# Late versus early endosome fractions from influenza A virus-infected human A549 cells [1-201 of 2418]

A549 human lung adenocarcinoma cells were infected with influenza A virus PR8 for 4 hours without drug, and early and late endosomes were separated by sucrose density ultracentrifugation. Comparing the two fractions shows which proteins are enriched in late endosomes, the compartment where influenza virus fuses, relative to early endosomes.

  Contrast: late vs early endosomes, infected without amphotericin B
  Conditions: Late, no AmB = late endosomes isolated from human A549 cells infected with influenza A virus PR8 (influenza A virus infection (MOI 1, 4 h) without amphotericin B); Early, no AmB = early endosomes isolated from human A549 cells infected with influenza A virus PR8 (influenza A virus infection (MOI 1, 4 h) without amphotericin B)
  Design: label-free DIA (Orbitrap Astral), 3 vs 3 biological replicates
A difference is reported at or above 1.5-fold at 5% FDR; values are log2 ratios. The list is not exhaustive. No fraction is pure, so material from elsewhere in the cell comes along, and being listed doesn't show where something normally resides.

Of 7214 proteins compared, 1221 were higher and 1197 lower in “Late, no AmB” than in “Early, no AmB”.

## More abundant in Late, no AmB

| gene | protein name | log2 ratio |
| --- | --- | --- |
| PLA2G7 | Platelet-activating factor acetylhydrolase | +4.1 |
| TSPAN3 | Tetraspanin-3 | +4.0 |
| IFITM2 | Interferon-induced transmembrane protein 2 | +3.8 |
| CTSO | Cathepsin O | +3.7 |
| PRDX3 | Thioredoxin-dependent peroxide reductase, mitochondrial | +3.6 |
| B3KW79 | Carboxypeptidase | +3.6 |
| SOD2 | Superoxide dismutase [Mn], mitochondrial | +3.5 |
| CD63 | CD63 antigen | +3.3 |
| SLC17A5 | Sialin | +3.3 |
| NHLRC3 | NHL repeat-containing protein 3 | +3.3 |
| SCARB1 | Scavenger receptor class B member 1 | +3.2 |
| NEU1 | Sialidase-1 | +3.2 |
| SERPINB6 | Serpin B6 | +3.2 |
| STK11IP | Serine/threonine-protein kinase 11-interacting protein | +3.1 |
| P2RX4 | P2X purinoceptor 4 | +3.1 |
| TMEM192 | Transmembrane protein 192 | +3.1 |
| B7Z5V6 | Lysosomal alpha-glucosidase | +3.1 |
| TM7SF3 | Transmembrane 7 superfamily member 3 | +3.0 |
| SLC2A8 | Solute carrier family 2, facilitated glucose transporter member 8 | +3.0 |
| SLC18B1 | MFS-type transporter SLC18B1 | +3.0 |
| K4EN11 | GAPDH | +3.0 |
| GBA1 | Lysosomal acid glucosylceramidase | +3.0 |
| ASAH1 | Acid ceramidase | +3.0 |
| PSENEN | Gamma-secretase subunit PEN-2 | +3.0 |
| SLC8B1 | Mitochondrial sodium/calcium exchanger protein | +3.0 |
| GLB1 | Beta-galactosidase | +3.0 |
| RNF167 | E3 ubiquitin-protein ligase RNF167 | +3.0 |
| HGSNAT | Heparan-alpha-glucosaminide N-acetyltransferase | +3.0 |
| CTNS | Cystinosin | +3.0 |
| NPC1 | NPC intracellular cholesterol transporter 1 | +3.0 |
| HGFAC | Hepatocyte growth factor activator serine protease | +2.9 |
| MACROD1 | ADP-ribose glycohydrolase MACROD1 | +2.9 |
| SLC2A6 | Solute carrier family 2, facilitated glucose transporter member 6 | +2.9 |
| STARD3NL | STARD3 N-terminal-like protein | +2.9 |
| SLC15A4 | Solute carrier family 15 member 4 | +2.9 |
| SCARB2 | Lysosome membrane protein 2 | +2.9 |
| CPVL | Probable serine carboxypeptidase CPVL | +2.9 |
| RRAGA | Ras-related GTP-binding protein A | +2.9 |
| PGGHG | Protein-glucosylgalactosylhydroxylysine glucosidase | +2.8 |
| SLC66A1 | Lysosomal amino acid transporter 1 homolog | +2.8 |
| GPR137 | Integral membrane protein GPR137 | +2.8 |
| GALNS | N-acetylgalactosamine-6-sulfatase | +2.8 |
| GNS | N-acetylglucosamine-6-sulfatase | +2.8 |
| ACP2 | Lysosomal acid phosphatase | +2.8 |
| SLC35F6 | Solute carrier family 35 member F6 | +2.8 |
| C9JQL5 | Putative dispanin subfamily A member 2d | +2.8 |
| GM2A | Ganglioside GM2 activator | +2.8 |
| B4DS67 | cDNA FLJ59967 | +2.8 |
| LAMTOR1 | Ragulator complex protein LAMTOR1 | +2.8 |
| LAMTOR2 | Ragulator complex protein LAMTOR2 | +2.8 |
| CTSS | Cathepsin S | +2.8 |
| CTSH | Pro-cathepsin H | +2.8 |
| SOD1 | Superoxide dismutase [Cu-Zn] | +2.8 |
| DYRK1B | Dual specificity tyrosine-phosphorylation-regulated kinase 1B | +2.8 |
| PPT1 | Palmitoyl-protein thioesterase 1 | +2.7 |
| ATP13A2 | Polyamine-transporting ATPase 13A2 | +2.7 |
| MFSD11 | UNC93-like protein MFSD11 | +2.7 |
| PIP4P2 | Type 2 phosphatidylinositol 4,5-bisphosphate 4-phosphatase | +2.7 |
| SMPDL3A | Cyclic GMP-AMP phosphodiesterase SMPDL3A | +2.7 |
| TCIRG1 | V-type proton ATPase 116 kDa subunit a 3 | +2.7 |
| CTSD | Cathepsin D | +2.7 |
| PRCP | Lysosomal Pro-X carboxypeptidase | +2.7 |
| CTSZ | Cathepsin Z | +2.7 |
| LAMP1 | Lysosome-associated membrane glycoprotein 1 | +2.7 |
| MFSD1 | Lysosomal dipeptide transporter MFSD1 | +2.7 |
| CLN5 | Bis(monoacylglycero)phosphate synthase CLN5 | +2.7 |
| GALC | Galactocerebrosidase | +2.7 |
| MREG | Melanoregulin | +2.7 |
| GGH | Gamma-glutamyl hydrolase | +2.7 |
| Q9H2J9 | DC39 | +2.7 |
| DPP7 | Dipeptidyl peptidase 2 | +2.7 |
| TPCN2 | Two pore channel protein 2 | +2.7 |
| OSTM1 | Osteopetrosis-associated transmembrane protein 1 | +2.6 |
| GAA | Lysosomal alpha-glucosidase | +2.6 |
| NAGA | Alpha-N-acetylgalactosaminidase | +2.6 |
| MFSD8 | Major facilitator superfamily domain-containing protein 8 | +2.6 |
| GPR137B | Integral membrane protein GPR137B | +2.6 |
| SMPD1 | Sphingomyelin phosphodiesterase | +2.6 |
| TMEM268 | Transmembrane protein 268 | +2.6 |

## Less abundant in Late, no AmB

| gene | name | log2 ratio |
| --- | --- | --- |
| ZFPL1 | Zinc finger protein-like 1 | -3.6 |
| GOLGA2 | Golgin subfamily A member 2 | -3.6 |
| HOMER2 | Homer protein homolog 2 | -3.4 |
| GOLGB1 | Golgin subfamily B member 1 | -3.3 |
| GOLGA5 | Golgin subfamily A member 5 | -3.2 |
| GORASP1 | Golgi reassembly-stacking protein 1 | -3.2 |
| CUX1 | Protein CASP | -3.1 |
| MTFR1 | Mitochondrial fission regulator 1 | -3.0 |
| NUCB1 | Nucleobindin-1 | -3.0 |
| NUCB2 | Nucleobindin-2 | -3.0 |
| GALNT10 | Polypeptide N-acetylgalactosaminyltransferase 10 | -2.9 |
| ZDHHC3 | Palmitoyltransferase ZDHHC3 | -2.9 |
| SLC35E1 | Solute carrier family 35 member E1 | -2.9 |
| PPP1R18 | Phostensin | -2.8 |
| TMEM115 | Transmembrane protein 115 | -2.8 |
| C6orf132 | Uncharacterized protein C6orf132 | -2.7 |
| B3GAT3 | Galactosylgalactosylxylosylprotein 3-beta-glucuronosyltransferase 3 | -2.6 |
| B3GALT6 | Beta-1,3-galactosyltransferase 6 | -2.6 |
| MAN1A2 | Mannosyl-oligosaccharide 1,2-alpha-mannosidase IB | -2.6 |
| BLZF1 | Golgin-45 | -2.6 |
| GALNT5 | Polypeptide N-acetylgalactosaminyltransferase 5 | -2.6 |
| ZNF185 | Zinc finger protein 185 | -2.6 |
| B4GALT7 | Beta-1,4-galactosyltransferase 7 | -2.5 |
| MAN1B1 | Endoplasmic reticulum mannosyl-oligosaccharide 1,2-alpha-mannosidase | -2.5 |
| SDF4 | 45 kDa calcium-binding protein | -2.5 |
| IQGAP2 | Ras GTPase-activating-like protein IQGAP2 | -2.5 |
| GALNT4 | Polypeptide N-acetylgalactosaminyltransferase 4 | -2.5 |
| DIPK1B | Divergent protein kinase domain 1B | -2.5 |
| GNPTAB | N-acetylglucosamine-1-phosphotransferase subunits alpha/beta | -2.4 |
| SEC22A | Vesicle-trafficking protein SEC22a | -2.4 |
| FAM20B | Glycosaminoglycan xylosylkinase | -2.4 |
| ERGIC2 | Endoplasmic reticulum-Golgi intermediate compartment protein 2 | -2.4 |
| DIPK1A | Divergent protein kinase domain 1A | -2.4 |
| GALNT2 | Polypeptide N-acetylgalactosaminyltransferase 2 | -2.4 |
| GOSR2 | Golgi SNAP receptor complex member 2 | -2.4 |
| B7Z7F2 | Alpha-1,3-mannosyl-glycoprotein 2-beta-N-acetylglucosaminyltransferase | -2.3 |
| SHROOM2 | Protein Shroom2 | -2.3 |
| MGAT1 | Alpha-1,3-mannosyl-glycoprotein 2-beta-N-acetylglucosaminyltransferase | -2.3 |
| KIAA1671 | Uncharacterized protein KIAA1671 | -2.3 |
| PALM2AKAP2 | PALM2-AKAP2 fusion protein | -2.3 |
| RNF121 | E3 ubiquitin ligase RNF121 | -2.3 |
| XYLT2 | Xylosyltransferase 2 | -2.3 |
| CSRP2 | Cysteine and glycine-rich protein 2 | -2.3 |
| TMF1 | TATA element modulatory factor | -2.3 |
| DBN1 | Drebrin | -2.3 |
| GALNT12 | Polypeptide N-acetylgalactosaminyltransferase 12 | -2.3 |
| FRMD3 | FERM domain-containing protein 3 | -2.2 |
| MGAT2 | Alpha-1,6-mannosyl-glycoprotein 2-beta-N-acetylglucosaminyltransferase | -2.2 |
| ZDHHC13 | Palmitoyltransferase ZDHHC13 | -2.2 |
| TJP1 | Tight junction protein 1 | -2.2 |
| CSRP1 | Cysteine and glycine-rich protein 1 | -2.2 |
| GALNT1 | Polypeptide N-acetylgalactosaminyltransferase 1 | -2.2 |
| SRY | Sex-determining region Y protein | -2.2 |
| RAB11FIP5 | Rab11 family-interacting protein 5 | -2.2 |
| ABLIM1 | Actin-binding LIM protein 1 | -2.1 |
| RIC1 | Guanine nucleotide exchange factor subunit RIC1 | -2.1 |
| RGP1 | RAB6A-GEF complex partner protein 2 | -2.1 |
| LMO7 | LIM domain only protein 7 | -2.1 |
| MISP | Mitotic interactor and substrate of PLK1 | -2.1 |
| GLCE | D-glucuronyl C5-epimerase | -2.1 |
| DNAJC13 | DnaJ homolog subfamily C member 13 | -2.1 |
| MGAT4A | Alpha-1,3-mannosyl-glycoprotein 4-beta-N-acetylglucosaminyltransferase A | -2.1 |
| S100A10 | Protein S100-A10 | -2.1 |
| TM9SF3 | Transmembrane 9 superfamily member 3 | -2.1 |
| RHBDD2 | Rhomboid domain-containing protein 2 | -2.1 |
| MFSD5 | Molybdate-anion transporter | -2.1 |
| C2CD2 | C2 domain-containing protein 2 | -2.1 |
| SLC30A6 | Zinc transporter 6 | -2.1 |
| CSGALNACT1 | Chondroitin sulfate N-acetylgalactosaminyltransferase 1 | -2.1 |
| ZDHHC7 | Palmitoyltransferase ZDHHC7 | -2.0 |
| MYO1B | Unconventional myosin-Ib | -2.0 |
| GOLIM4 | Golgi integral membrane protein 4 | -2.0 |
| EXTL3 | Exostosin-like 3 | -2.0 |
| GALNT6 | Polypeptide N-acetylgalactosaminyltransferase 6 | -2.0 |
| CHPF2 | Chondroitin sulfate glucuronyltransferase | -2.0 |
| TMED3 | Transmembrane emp24 domain-containing protein 3 | -2.0 |
| GALNT7 | N-acetylgalactosaminyltransferase 7 | -2.0 |
| FUT10 | GDP-fucose protein O-fucosyltransferase 3 | -2.0 |

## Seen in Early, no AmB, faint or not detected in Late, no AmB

| gene | protein name | replicates detected |
| --- | --- | --- |
| SAV1 | Protein salvador homolog 1 | 3/3 |
| B4GALNT4 | N-acetyl-beta-glucosaminyl-glycoprotein 4-beta-N-acetylgalactosaminyltransferase 1 | 3/3 |
| CHST13 | Carbohydrate sulfotransferase 13 | 3/3 |
| SLIT2 | Slit homolog 2 protein | 3/3 |
| PIP5K1C | Phosphatidylinositol 4-phosphate 5-kinase type-1 gamma | 3/3 |
| MAP7D2 | MAP7 domain-containing protein 2 | 3/3 |
| CDCA8 | Borealin | 3/3 |
| DGCR8 | Microprocessor complex subunit DGCR8 | 3/3 |
| HERC5 | E3 ISG15--protein ligase HERC5 | 3/3 |
| A8KAL2 | Golgin subfamily A member 5 | 3/3 |
| EFCAB7 | EF-hand calcium-binding domain-containing protein 7 | 3/3 |
| AMOT | Angiomotin | 3/3 |
| NRDE2 | Nuclear exosome regulator NRDE2 | 3/3 |
| GALNT3 | Polypeptide N-acetylgalactosaminyltransferase 3 | 3/3 |
| MANEAL | Glycoprotein endo-alpha-1,2-mannosidase-like protein | 3/3 |
| PANK3 | Pantothenate kinase 3 | 3/3 |
| FAM32A | Protein FAM32A | 3/3 |
| TTPAL | Alpha-tocopherol transfer protein-like | 3/3 |
| CCDC102A | Coiled-coil domain-containing protein 102A | 3/3 |
| DHX35 | Probable ATP-dependent RNA helicase DHX35 | 3/3 |
| MPHOSPH9 | M-phase phosphoprotein 9 | 3/3 |
| ITPKA | Inositol-trisphosphate 3-kinase A | 3/3 |
| PCDHB8 | Protocadherin beta-8 | 3/3 |
| CHSY3 | Chondroitin sulfate synthase 3 | 3/3 |
| BAIAP2L2 | BAR/IMD domain-containing adapter protein 2-like 2 | 3/3 |
| DLL4 | Delta-like protein 4 | 3/3 |
| DKFZp434D0711 | Uncharacterized protein DKFZp434D0711 | 3/3 |
| FBXO46 | F-box only protein 46 | 3/3 |
| CDR2L | Cerebellar degeneration-related protein 2-like | 3/3 |
| F3 | Tissue factor | 3/3 |
| NDEL1 | Nuclear distribution protein nudE-like 1 | 3/3 |
| RNASEH1 | Ribonuclease H1 | 3/3 |
| VEPH1 | Ventricular zone-expressed PH domain-containing protein homolog 1 | 3/3 |
| HMCES | Abasic site processing protein HMCES | 3/3 |
| SYT12 | Synaptotagmin-12 | 3/3 |
| IBA57 | Iron-sulfur cluster assembly factor IBA57, mitochondrial | 3/3 |
| DDX60L | Probable ATP-dependent RNA helicase DDX60-like | 3/3 |
| EDAR | Tumor necrosis factor receptor superfamily member EDAR | 3/3 |
| TSEN2 | tRNA-splicing endonuclease subunit Sen2 | 3/3 |
| CREBBP | CREB-binding protein | 3/3 |
| KLHL25 | Kelch-like protein 25 | 3/3 |
| RBPMS | RNA-binding protein with multiple splicing | 3/3 |
| IGSF1 | Immunoglobulin superfamily member 1 | 3/3 |
| MID2 | Probable E3 ubiquitin-protein ligase MID2 | 3/3 |

Lysosomal and late endosomal proteins, including CD63, GBA1, ASAH1, NEU1, TMEM192 and lysosomal alpha-glucosidase, are higher in the late fraction, whereas Golgi golgins, glycosyltransferases and GORASP1 are higher in the early fraction, which therefore carries Golgi membranes. Some mitochondrial proteins such as PRDX3 and SOD2 are also enriched in the late fraction, suggesting some co-sedimentation of mitochondria.